**Lipid differences between dog colon and ileum tissue, negative-ion lipidomics**

Tissue from the colon and the ileum was collected from the same dogs, which had been euthanized for unrelated reasons, and compared by reversed-phase (CSH) liquid chromatography with QTOF mass spectrometry in negative ion mode. The ileum is the final part of the small intestine, where bile acids and vitamin B12 are absorbed, while the colon reabsorbs water and hosts a dense microbial community.

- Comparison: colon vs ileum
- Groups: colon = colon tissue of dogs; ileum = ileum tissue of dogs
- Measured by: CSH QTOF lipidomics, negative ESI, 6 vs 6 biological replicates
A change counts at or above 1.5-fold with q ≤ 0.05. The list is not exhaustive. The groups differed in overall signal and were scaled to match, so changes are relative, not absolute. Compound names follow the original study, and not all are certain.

Of 127 compounds tested, 7 were higher and 10 lower in “colon” than in “ileum”.

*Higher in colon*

| compound | factor | consistent replicates | q |
| --- | --- | --- | --- |
| PE 34:2 | 38-fold | 6/6 | 0.006 |
| PC 32:2 | 10-fold | 5/6 | 0.04 |
| PE 36:3 | 7.9-fold | 6/6 | 0.01 |
| PC P-34:2 or PC O-34:3 | 6.8-fold | 6/6 | 0.01 |
| PC P-36:4 or PC O-36:5 | 6.8-fold | 5/6 | 0.04 |
| LPE 16:0 | 4.3-fold | 5/6 | 0.05 |
| PE 34:1 | 4-fold | 6/6 | 0.03 |

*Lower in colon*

| compound | factor | consistent replicates | q |
| --- | --- | --- | --- |
| LPC 18:0 | 7.2-fold | 5/6 | 0.03 |
| LPC 16:0 | 5.3-fold | 6/6 | 0.03 |
| PC 36:2 | 4-fold | 6/6 | 0.02 |
| PC 32:0 | 3.5-fold | 6/6 | 0.05 |
| Cer 42:2;O2 | 3.4-fold | 6/6 | 0.04 |
| PE 38:4 | 3.1-fold | 6/6 | 0.05 |
| LPC 18:1 | 3.1-fold | 6/6 | 0.05 |
| LPC 20:2 | 3-fold | 6/6 | 0.05 |
| SM 42:3;O2 | 3-fold | 6/6 | 0.04 |
| PE O-36:2 or PE P-36:1 | 2.4-fold | 6/6 | 0.05 |

Colon is higher in several phosphatidylethanolamines (PE 34:2, PE 36:3, PE 34:1) and lower in lysophosphatidylcholines (LPC 18:0, LPC 16:0, LPC 18:1). Lysophospholipids in the small intestine can come from digestive phospholipase activity on dietary and biliary phosphatidylcholine. Whole tissue was sampled, so differences in luminal contents between the two sites may contribute.